DIABLO (Direct IAP-binding protein with low pI) in Equus caballus [F7D7B2]

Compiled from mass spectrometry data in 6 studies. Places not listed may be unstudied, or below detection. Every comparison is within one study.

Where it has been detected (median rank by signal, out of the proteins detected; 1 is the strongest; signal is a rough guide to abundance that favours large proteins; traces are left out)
- right ventricle: no. 420 of 4600 (1 study)
- left ventricle: no. 470 of 3600 (2 studies, 380 to 570)
- right atrium: no. 540 of 3900 (2 studies, 520 to 570)
- left atrium: no. 500 of 3100 (3 studies, 500 to 570)
- superficial digital flexor tendon: no. 1600 of 4600 (1 study)
- common digital extensor tendon: no. 1900 of 3800 (1 study)
- myofibroblasts: no. 1700 of 3200 (1 study)
- endometrium: no. 1400 of 2000 (1 study)
- deep digital flexor tendon: no. 2000 of 3900 (1 study)